**PI 16:0_18:2**

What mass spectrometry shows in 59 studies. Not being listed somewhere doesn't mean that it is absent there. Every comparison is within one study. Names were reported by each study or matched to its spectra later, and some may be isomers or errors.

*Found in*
blood plasma (Homo sapiens) [13 studies]
liver (Mus musculus) [6 studies]
blood serum (Mus musculus) [4 studies]
blood plasma (Mus musculus) [3 studies]
left ventricle (Homo sapiens) [2 studies]
heart (Mus musculus) [2 studies]
ear skin (Mus musculus) [2 studies]
feces (Mus musculus) [2 studies]
basal ganglia (Mus musculus) [2 studies]
cerebellum (Mus musculus) [2 studies]
cerebral cortex (Mus musculus) [2 studies]
hippocampus (Mus musculus) [2 studies]
hypothalamus (Mus musculus) [2 studies]
medulla (Mus musculus) [2 studies]
midbrain (Mus musculus) [2 studies]
olfactory bulb (Mus musculus) [2 studies]
pons (Mus musculus) [2 studies]
thalamus (Mus musculus) [2 studies]
cerebrum (Mus musculus) [2 studies]
right ventricle (Rattus norvegicus) [2 studies]
blood plasma (Rattus norvegicus) [2 studies]
bulb (Allium sativum) [1 study]
aerial parts (Arabidopsis thaliana) [1 study]
shoot (Arabidopsis thaliana) [1 study]
fruit (Fragaria x ananassa) [1 study]
latex (Hevea brasiliensis) [1 study]
latex (Hevea guianensis) [1 study]
latex (Hevea pauciflora) [1 study]
latex (Hevea spruceana) [1 study]
blood serum (Homo sapiens) [1 study]
tongue (Homo sapiens) [1 study]
liver (Homo sapiens) [1 study]
subcutaneous adipose tissue (Homo sapiens) [1 study]
visceral adipose tissue (Homo sapiens) [1 study]
stool (Homo sapiens) [1 study]
A549 cells (Homo sapiens) [1 study]
A549 cells (Homo sapiens with Rickettsia parkeri) [1 study]
MDA-MB-231 cells (Homo sapiens) [1 study]
aortic valve (Homo sapiens) [1 study]
U2OS cells (Homo sapiens) [1 study]
blood (Homo sapiens) [1 study]
leaf (Lactuca sativa) [1 study]
fruit (Malus domestica) [1 study]
adrenal gland (Mus musculus) [1 study]
kidney (Mus musculus) [1 study]
small intestine (Mus musculus) [1 study]
white adipose tissue (Mus musculus) [1 study]
skeletal muscle (Mus musculus) [1 study]
skin (Mus musculus) [1 study]
blood plasma (Mus musculus with Plasmodium chabaudi) [1 study]
cecum (Mus musculus with Escherichia coli) [1 study]
cecum (Mus musculus) [1 study]
lung airways (Mus musculus) [1 study]
lung (Mus musculus) [1 study]
lung (Mus musculus with Mycobacterium tuberculosis) [1 study]
KPC cells (Mus musculus) [1 study]
stomach contents (Mus musculus) [1 study]
proximal small intestine contents (Mus musculus) [1 study]
mid small intestine contents (Mus musculus) [1 study]
distal small intestine contents (Mus musculus) [1 study]
cecal contents (Mus musculus) [1 study]
colon contents (Mus musculus) [1 study]
liver tumor (Mus musculus) [1 study]
gastrocnemius muscle (Mus musculus) [1 study]
spinal cord (Mus musculus) [1 study]
bone marrow-derived macrophages (Mus musculus) [1 study]
spleen (Myotis lucifugus) [1 study]
spleen (Myotis lucifugus with Pseudogymnoascus destructans) [1 study]
leaf (Ocimum basilicum) [1 study]
aerial parts (Oryza sativa) [1 study]
blood serum (Rattus norvegicus) [1 study]
heart (Rattus norvegicus) [1 study]
kidney (Rattus norvegicus) [1 study]
lung (Rattus norvegicus) [1 study]
liver (Rattus norvegicus) [1 study]
brown adipose tissue (Rattus norvegicus) [1 study]
aerial parts (Solanum melongena) [1 study]

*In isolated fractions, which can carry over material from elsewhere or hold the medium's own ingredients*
heart, mitochondria (Mus musculus) [1 study]

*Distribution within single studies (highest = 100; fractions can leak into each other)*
Mus musculus: olfactory bulb 100, hippocampus 95, cerebellum 82, cerebral cortex 80, down to medulla 27

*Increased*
LPS plus IFNγ vs untreated — bone marrow-derived macrophages from mice — 3.6-fold (n=4)
Fads2 knockout vs wild type — ear skin of 8-10 week old male C57BL/6J mice — 1.6-fold (n=3)
Fads2 knockout vs wild type — kidney of 8-10 week old male C57BL/6J mice — 2.1-fold (n=3)
Scd1-defective (Scd1 ab-2J) vs wild type — liver of 6-week-old male C57BL/6J mice — 1.7-fold (n=5)
4 weeks after Mycobacterium tuberculosis infection vs uninfected — lung of adult female BALB/c mice — 1.5-fold (n=6)
12 weeks after Mycobacterium tuberculosis infection vs uninfected — lung of adult female BALB/c mice — 1.5-fold (n=5)
Zeb1 stable knockdown vs shCtrl control — human MDA-MB-231 breast cancer cells — 3.5-fold (n=9)
Scd1-defective (Scd1 ab-2J) vs wild type — hind leg skeletal muscle of 6-week-old male C57BL/6J mice — 1.9-fold (n=5)
Scd1-defective (Scd1 ab-2J) vs wild type — skin of 6-week-old male C57BL/6J mice — 2.8-fold (n=5)

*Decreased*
db/db diabetic vs db/m control, both at daytime (ZT5) — EDTA blood plasma of 10-month-old male db/db mice vs EDTA blood plasma of 10-month-old male db/m mice — 2.8-fold (n=4)
16 weeks vs 3 weeks old — cerebellum of male and female C57BL/6NCrl mice — 12-fold (n=16)
16 weeks vs 3 weeks old — cerebral cortex of male and female C57BL/6NCrl mice — 48-fold (n=16)
KPC tumor-bearing vs saline control, young mice — gastrocnemius muscle of young (8-week-old) male mice — 1.8-fold (n=5)
transverse aortic constriction vs sham surgery, both on vehicle — heart tissue of mice — 2.1-fold (n=4)
chronic 10% CCl4 vs olive oil control — liver of adult male mice — 3.6-fold (n=6)
acute 1% CCl4 vs olive oil control — liver of adult male mice — 2.2-fold (n=6)
acute 5% CCl4 vs olive oil control — liver of adult male mice — 1.9-fold (n=6)
monocrotaline with vehicle vs control — right ventricular free wall of adult male rats — 1.5-fold (n=10)

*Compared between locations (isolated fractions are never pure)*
cerebellum vs cerebral cortex, both 16 weeks old — Mus musculus — 5.5-fold higher (n=16)